**tpd52l1 Tpd52-like 1, Danio rerio**

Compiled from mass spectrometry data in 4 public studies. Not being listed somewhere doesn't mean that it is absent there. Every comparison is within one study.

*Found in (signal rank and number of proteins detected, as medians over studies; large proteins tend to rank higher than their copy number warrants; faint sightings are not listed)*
• eye; #1100 of 2700 (1 study)
• larval trunk; #3200 of 5700 (1 study)
• embryo; #3700 of 7700 (1 study)
• sperm; #3300 of 4700 (1 study)